Title: UROD (Uroporphyrinogen decarboxylase), Homo sapiens (entries 1 to 282 of 847)

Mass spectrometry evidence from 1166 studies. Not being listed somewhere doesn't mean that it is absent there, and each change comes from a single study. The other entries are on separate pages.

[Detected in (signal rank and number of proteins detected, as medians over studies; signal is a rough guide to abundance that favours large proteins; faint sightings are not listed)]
SET-2 cells: #83 of 5900 (1 study)
HEL92.1.7 cells: #170 of 5800 (1 study)
bone marrow reticulocytes: #110 of 1700 (1 study)
reticulocytes: #120 of 1200 (1 study)
MEG-01 cells: #330 of 7300 (2 studies, 150 to 510)
pelvis bone marrow: #310 of 5500 (1 study)
pelvis: #330 of 5400 (1 study)
UT-7 cells: #350 of 5900 (1 study)
vertebra: #390 of 5700 (1 study)
NCI-H929 cells: #480 of 8500 (1 study)
brain endothelial cells: #500 of 8500 (1 study)
skull bone marrow: #360 of 4300 (1 study)
HEL cells: #420 of 5500 (1 study)
imBMEP-A cells: #340 of 3500 (1 study)
lung endothelial cells: #580 of 8500 (1 study)
kidney endothelial cells: #580 of 8500 (1 study)
liver endothelial cells: #590 of 8400 (1 study)
blood outgrowth endothelial cells: #610 of 8300 (1 study)
MNT-1 cells: #520 of 5800 (2 studies, 490 to 560)
cardiac endothelial cells: #650 of 8400 (1 study)
K562 cells: #560 of 5900 (23 studies, middle half 370 to 890)
pancreatic stellate cells: #500 of 4200 (1 study)
mobilized peripheral blood CD34+ cells: #720 of 8300 (1 study)
H1299 cells: #680 of 7300 (3 studies, 610 to 720)
thrombus: #350 of 1800 (2 studies, 340 to 350)
internal thoracic artery endothelial cells: #460 of 3000 (1 study)
COR-L24 cells: #790 of 8500 (1 study)
red blood cells: #220 of 620 (6 studies, 100 to 410)
blood: #290 of 950 (3 studies, 250 to 320)
KG-1a cells: #790 of 6000 (1 study)
stem cell-derived islets: #700 of 4700 (1 study)
NCI-H2030 cells: #770 of 5600 (2 studies, 680 to 860)
1321N1 cells: #1100 of 11000 (1 study)
leukemic stem/progenitor cells: #940 of 7800 (1 study)
dermal lymphatic endothelial cells: #730 of 4600 (1 study)
aortic endothelial cells: #850 of 6100 (2 studies, 510 to 1200)
vertebra bone marrow: #800 of 5400 (1 study)
LPS141 cells: #890 of 6600 (1 study)
ES-2 cells: #770 of 4800 (1 study)
iPSC-derived cardiomyocyte differentiation culture: #730 of 4400 (1 study)
endothelial cells: #740 of 4300 (1 study)
SK-MEL-2 cells: #910 of 6600 (1 study)
HEK293 Flp-In cells: #1000 of 8400 (1 study)
platelets: #630 of 3100 (7 studies, 470 to 1600)
JJN-3 cells: #1000 of 8400 (1 study)
brain organoids (Homo sapiens with Oropouche virus): #830 of 5200 (1 study)
SK-MEL-239 cells: #790 of 4700 (1 study)
KURAMOCHI cells: #840 of 5100 (1 study)
NT2-D1 cells: #820 of 4800 (1 study)
HFF-1 cells (Homo sapiens with Monkeypox virus): #660 of 3000 (1 study)
HUVEC: #940 of 6300 (6 studies, 670 to 1300)
pancreatic cancer cell lines: #710 of 3500 (1 study)
CaOV3 cells: #860 of 5000 (1 study)
hematopoietic stem cells: #720 of 3500 (1 study)
BT40 cells: #850 of 4600 (1 study)
monocyte-derived macrophages: #940 of 5700 (7 studies, 570 to 1700)
U-87 MG cells: #1100 of 7400 (3 studies, 670 to 1200)
iPSC-derived myoblasts: #960 of 5700 (1 study)
U2OS cells: #930 of 5200 (18 studies, middle half 780 to 1500)
peripheral blood leukocytes: #820 of 4100 (1 study)
gingival fibroblasts (Homo sapiens with Human alphaherpesvirus 1): #930 of 5200 (1 study)
H4 cells: #930 of 5100 (1 study)
choroid plexus organoids: #1000 of 6300 (1 study)
HUVEC-CS cells: #1000 of 5900 (1 study)
CD34+ bone marrow cells: #850 of 4100 (1 study)
LX-2 cells: #1100 of 7300 (2 studies, 1100 to 1200)
HMEC-1 cells: #770 of 3300 (1 study)
intermediate monocytes: #860 of 4100 (1 study)
Merkel cell carcinoma xenograft tumor (Homo sapiens with Mus musculus): #1400 of 11000 (1 study)
BJ-5ta cells: #1100 of 6400 (1 study)
endothelial colony forming cells: #1200 of 8300 (1 study)
vertebral bone marrow: #380 of 760 (1 study)
umbilical vein endothelial cells: #1000 of 5400 (5 studies, 890 to 1300)
H1792 cells: #740 of 2900 (1 study)
IMR-90 cells: #1200 of 7500 (1 study)
EBC-1 cells: #990 of 5000 (2 studies, 570 to 1400)
bronchial epithelial cells: #1000 of 5500 (1 study)
coronary artery endothelial cells: #880 of 3900 (4 studies, 470 to 1100)
skull: #920 of 4200 (2 studies, 480 to 1400)
adrenal medulla: #700 of 2400 (1 study)
SK-MEL-28 cells: #1200 of 7000 (2 studies, 840 to 1500)
HL-60 cells: #970 of 4600 (6 studies, 590 to 3100)
143B cells: #970 of 4500 (1 study)
MO3.13 cells: #650 of 2000 (3 studies, 170 to 820)
VL-17A cells: #1100 of 6100 (1 study)
NT2 cells: #1100 of 6100 (2 studies, 1100 to 1200)
Huh1 cells: #1100 of 5900 (2 studies, 970 to 1300)
iPSC-derived endothelial cells: #1200 of 6700 (1 study)
pluripotent stem cells: #1100 of 5600 (1 study)
hESC-derived organoids: #1300 of 7200 (1 study)
hTERT RPE-1 cells: #1300 of 7100 (3 studies, 700 to 2200)
HMy2.C1R cells: #1300 of 7700 (1 study)
MelJuSo cells: #1100 of 5000 (2 studies, 330 to 1800)
cancer-associated fibroblasts: #1300 of 6700 (2 studies, 710 to 1800)
patient-derived glioblastoma cells: #980 of 4100 (1 study)
RPMI-8226 cells: #1200 of 6200 (2 studies, 960 to 1500)
epithelial cells: #820 of 2900 (1 study)
HD-MB03 cells: #1000 of 4300 (2 studies, 460 to 1600)
neural progenitor cells: #1300 of 6500 (4 studies, 770 to 3900)
PLB-985 cells: #1200 of 5900 (1 study)
exocrine pancreas: #1200 of 5800 (2 studies, 1000 to 1400)
92-1 cells: #850 of 2900 (1 study)
NCI-H660 cells: #1500 of 9500 (1 study)
AC16 cells: #1300 of 6500 (2 studies, 690 to 1800)
N/TERT keratinocytes: #1100 of 4700 (1 study)
OPM-2 cells: #1400 of 8100 (1 study)
double-positive cells: #1200 of 5800 (1 study)
bronchial epithelial cells (Homo sapiens with Severe acute respiratory syndrome-related coronavirus): #1200 of 5400 (1 study)
bronchial epithelial cells (Homo sapiens with Severe acute respiratory syndrome coronavirus 2): #1200 of 5400 (1 study)
SU-DIPGXIII cells: #820 of 2600 (1 study)
germinal vesicle oocytes: #1200 of 6000 (1 study)
cardiac fibroblasts: #910 of 3200 (2 studies, 690 to 1100)
brain microvascular endothelial cells: #1100 of 4900 (5 studies, 880 to 1200)
cultured cancer cells: #1500 of 8300 (1 study)
RKO cells: #1200 of 5600 (8 studies, middle half 880 to 2000)
lentoid bodies: #1500 of 8700 (1 study)
lung microvascular endothelial cells: #1100 of 4600 (1 study)
AML blasts: #1200 of 5800 (2 studies, 1100 to 1400)
H441 cells: #1400 of 7700 (2 studies, 950 to 1900)
colon goblet cells: #1400 of 6800 (1 study)
Kasumi-1 cells: #1100 of 4500 (3 studies, 950 to 1500)
PC-3 cells: #1300 of 6400 (9 studies, middle half 920 to 1400)
adipocytes: #1000 of 3700 (2 studies, 930 to 1100)
SUM159PT cells: #1300 of 6000 (4 studies, 1200 to 3200)
liver sinusoidal endothelial cells: #1400 of 6800 (1 study)
2102Ep cells: #960 of 3200 (1 study)
KG-1 cells: #1300 of 6000 (1 study)
prostate tumor orthograft (Homo sapiens with Mus musculus): #920 of 3000 (1 study)
JHOC-5 cells: #1400 of 6900 (2 studies, 1200 to 1600)
KYSE-270 cells: #1600 of 8300 (1 study)
synovial fibroblasts: #1300 of 6000 (1 study)
ME-1 cells: #1300 of 5800 (1 study)
T-REx-293 cells: #1400 of 7100 (2 studies, 1400 to 1500)
LP-1 cells: #1600 of 8100 (1 study)
SK-N-BE(2)-C cells: #1200 of 4700 (1 study)
oocytes: #760 of 1900 (1 study)
A549-ACE2 cells (Homo sapiens with Severe acute respiratory syndrome coronavirus 2): #1300 of 5400 (2 studies, 890 to 1700)
HEK293 cells: #1300 of 6000 (46 studies, middle half 940 to 1700)
bone marrow: #1100 of 3800 (2 studies, 960 to 1200)
HAP1 cells: #1500 of 7000 (12 studies, middle half 1100 to 2100)
OECM-1 cells: #1400 of 6700 (1 study)
colon organoids: #1500 of 7500 (1 study)
CD34+ hematopoietic stem/progenitor cells: #1500 of 7000 (1 study)
induced pluripotent stem cells: #1500 of 7300 (17 studies, middle half 1300 to 2000)
RPE1 cells: #1100 of 3800 (4 studies, 750 to 1800)
PL-21 cells: #1400 of 5700 (1 study)
colon cancer cells: #1400 of 6100 (1 study)
786-O cells: #780 of 1900 (2 studies, 550 to 1000)
HFF-1 cells: #1200 of 4700 (4 studies, 580 to 1900)
medulloblastoma: #1600 of 7700 (2 studies, 1300 to 1900)
H460 cells: #1200 of 4800 (2 studies, 460 to 2000)
A2780 cells: #1400 of 6100 (4 studies, 600 to 2000)
adrenal gland: #1400 of 6300 (3 studies, 1000 to 2400)
T24 cells: #1200 of 4400 (4 studies, 180 to 2000)
OVCAR-8 cells: #1400 of 6300 (2 studies, 1200 to 1700)
EOL-1 cells: #1400 of 5900 (1 study)
LS180 cells: #1900 of 11000 (1 study)
astrocytes: #1100 of 4000 (3 studies, 900 to 3400)
neuroepithelial stem cells: #1000 of 3200 (1 study)
SNU-475 cells: #580 of 1000 (1 study)
LUHMES cells: #1300 of 4700 (2 studies, 1200 to 1300)
Flp-In 293 cells: #1600 of 7700 (1 study)
primary hepatocytes: #1300 of 4900 (3 studies, 1100 to 1500)
neurons: #1400 of 5800 (1 study)
SNU-387 cells: #1500 of 6300 (2 studies, 1400 to 1500)
HepAD38 cells: #1200 of 4400 (1 study)
bile: #830 of 2000 (2 studies, 810 to 850)
blood platelets: #940 of 2600 (4 studies, 480 to 1900)
A549-ACE2 cells: #1400 of 5400 (2 studies, 830 to 1900)
PNT1A cells: #1300 of 5300 (1 study)
BEAS-2B cells: #1300 of 5100 (2 studies, 960 to 1700)
OVSAHO cells: #1300 of 5000 (1 study)
melanoma: #1600 of 7300 (3 studies, 560 to 2900)
UPMM3 cells: #1100 of 3200 (1 study)
peripheral blood leukemia cells: #1400 of 5600 (3 studies, 1300 to 1700)
pancreatic cancer cells: #1600 of 7000 (2 studies, 1500 to 1600)
microglia: #1600 of 7200 (1 study)
foreskin fibroblasts: #1000 of 3000 (3 studies, 930 to 1800)
OV81.2 cells: #1600 of 7200 (1 study)
cholangiocytes: #1600 of 7500 (1 study)
peripheral blood AML blasts: #1400 of 5500 (1 study)
surgical drain fluid: #770 of 1700 (1 study)
OCI-AML5 cells: #1500 of 5900 (1 study)
SK-MEL-147 cells: #1700 of 8000 (1 study)
KGN cells: #1200 of 4100 (3 studies, 420 to 1300)
dermal interstitial fluid: #570 of 900 (1 study)
HPNE cells: #1400 of 4900 (1 study)
MV4-11 cells: #1500 of 6300 (6 studies, 1100 to 2000)
bone marrow mesenchymal progenitor cells: #1100 of 3500 (1 study)
bladder cancer cell lines: #1400 of 4900 (1 study)
Huh7 xenograft tumor (Homo sapiens with Mus musculus): #1300 of 4400 (1 study)
HepaRG cells: #910 of 2200 (3 studies, 430 to 960)
A673 cells: #1500 of 5900 (2 studies, 1300 to 1700)
H9 embryonic stem cells: #1300 of 4600 (1 study)
saliva: #630 of 1000 (1 study)
subcutaneous adipose tissue: #1200 of 3900 (3 studies, 880 to 2400)
iPSC-derived cardiomyocytes: #1500 of 6000 (7 studies, 1100 to 1900)
LS174T cells: #1400 of 4700 (2 studies, 710 to 2000)
BLM cells: #1700 of 7700 (1 study)
THP-1 cells (Homo sapiens with Semliki Forest virus): #1400 of 4900 (1 study)
RCC4 cells: #1600 of 6300 (1 study)
MOLM-13 cells: #1400 of 4800 (4 studies, 780 to 2100)
AC16 cells (Homo sapiens with Severe acute respiratory syndrome coronavirus 2): #1300 of 4400 (1 study)
kidney tubular epithelial cells: #1900 of 9200 (1 study)
SCaBER cells: #1500 of 5400 (1 study)
Huh7 cells: #1700 of 7300 (10 studies, middle half 1000 to 2700)
NIH:OVCAR-3 cells: #1400 of 4900 (1 study)
BxPC-3 cells: #1200 of 3300 (3 studies, 1100 to 1500)
acute myeloid leukemia cells: #1300 of 4300 (1 study)
MDA-MB-231 cells: #1300 of 4500 (35 studies, middle half 1100 to 1900)
C-28/I2 cells: #1200 of 3800 (1 study)
HBEC3-KT cells: #1400 of 4600 (1 study)
HEK293T cells: #1500 of 5400 (42 studies, middle half 1100 to 2000)
SH-SY5Y cells: #1700 of 7300 (14 studies, middle half 1600 to 2100)
Huh7 cells (Homo sapiens with Zika virus): #850 of 1800 (1 study)
Ewing sarcoma cells: #1700 of 7300 (1 study)
293T cells (Homo sapiens with Severe acute respiratory syndrome coronavirus 2): #1800 of 7600 (1 study)
HFFF2 cells (Homo sapiens with Human betaherpesvirus 5): #1700 of 6800 (1 study)
renal proximal tubular epithelial cells (Homo sapiens with BK polyomavirus): #1800 of 7500 (1 study)
WPMY-1 cells: #1100 of 3100 (1 study)
dermal fibroblasts: #1500 of 5700 (9 studies, middle half 1300 to 1600)
renal proximal tubular epithelial cells: #1800 of 7500 (1 study)
stratum corneum: #1200 of 3500 (1 study)
SIG-M5 cells: #1600 of 5800 (1 study)
SW620 cells: #1700 of 6500 (5 studies, 1600 to 3800)
THP-1 cells (Homo sapiens with Mycobacterium marinum): #1100 of 3100 (1 study)
UMRC-2 cells: #1000 of 2400 (1 study)
HT-29 cells: #1800 of 7500 (5 studies, 1400 to 3200)
Ramos cells: #1500 of 5500 (4 studies, 1200 to 2600)
HCA2 fibroblasts: #920 of 2000 (1 study)
Tig120 fibroblasts: #1200 of 3500 (1 study)
LNCaP cells: #1600 of 6100 (6 studies, 950 to 2000)
cerebral organoids: #1600 of 6100 (7 studies, 860 to 3300)
mature monocyte-derived dendritic cells: #1300 of 3800 (1 study)
GAMG cells: #1700 of 7000 (2 studies, 1700 to 1800)
jejunal mucosa: #1700 of 6400 (1 study)
MIA PaCa-2 cells: #1500 of 5200 (11 studies, middle half 1300 to 1700)
Ewing sarcoma xenograft tumors (Homo sapiens with Mus musculus): #1600 of 5600 (1 study)
THP-1 macrophages: #1500 of 4800 (8 studies, middle half 1300 to 1900)
mesenchymal stem cells: #1700 of 6300 (3 studies, 1200 to 3200)
HepG2 cells: #1600 of 6200 (19 studies, middle half 1300 to 2000)
DAOY cells: #1600 of 5900 (2 studies, 1400 to 1800)
LM3 cells: #1500 of 5300 (1 study)
jejunal enteroids: #1700 of 6700 (1 study)
T-ALL cells: #1800 of 7500 (1 study)
UPMM2 cells: #1200 of 3000 (1 study)
SK-N-BE(2) cells: #1700 of 6600 (2 studies, 1200 to 2300)
Huh7 cells (Homo sapiens with Poliovirus): #890 of 1800 (1 study)
medulloblastoma tumor: #1900 of 8300 (1 study)
jejunal enterocytes: #1700 of 6200 (1 study)
BeWo b30 cells: #1300 of 4000 (1 study)
TT cells: #1900 of 8100 (1 study)
bone marrow mesenchymal stem cells: #1300 of 4000 (3 studies, 1000 to 3300)
glioblastoma cells: #1500 of 5000 (6 studies, 540 to 2400)
iPSC-derived midbrain dopaminergic neurons: #1800 of 6800 (2 studies, 1400 to 2200)
hepatocyte spheroids: #1200 of 3200 (3 studies, 1100 to 1800)
MM.1S cells: #1600 of 5600 (8 studies, middle half 1300 to 2000)
sweat: #660 of 940 (1 study)
prefrontal cortex: #870 of 1600 (1 study)
A1847 cells: #1400 of 4400 (1 study)
ML-2 cells: #1600 of 5800 (1 study)
HCT-15 cells: #1700 of 5900 (2 studies, 1600 to 1700)
iPSC-derived microglia: #1500 of 4800 (4 studies, 950 to 1600)
293T cells: #1600 of 5400 (2 studies, 1400 to 1700)
MM6 cells: #1700 of 5900 (1 study)
organotypic epidermis: #1800 of 6700 (1 study)
drain fluid: #830 of 1500 (1 study)
embryoid bodies: #1800 of 7200 (1 study)
iPSC-derived cardiac cells: #1800 of 6800 (1 study)
Expi293F cells: #1300 of 3400 (1 study)
stem cell-derived cardiomyocyte aggregates: #1400 of 4000 (1 study)
endometrium: #1400 of 4000 (1 study)
RPTEC/TERT1 cells: #1300 of 3300 (2 studies, 1200 to 1300)
SW480 cells: #1800 of 6700 (8 studies, middle half 1500 to 3800)
cardiac organoids: #1600 of 5200 (2 studies, 1000 to 2200)
LGG275 astrocytoma cells: #1600 of 5300 (1 study)
DLD-1 cells: #1400 of 4200 (8 studies, middle half 1300 to 1800)
DU145 cells: #1700 of 6200 (2 studies, 930 to 2500)
MDA-MB-468 cells: #1600 of 5400 (4 studies, 870 to 2000)
trophoblast stem cells: #1600 of 5200 (2 studies, 1500 to 1700)
cultured adipocytes: #1700 of 6000 (1 study)
lymphoma cell lines: #2100 of 9100 (1 study)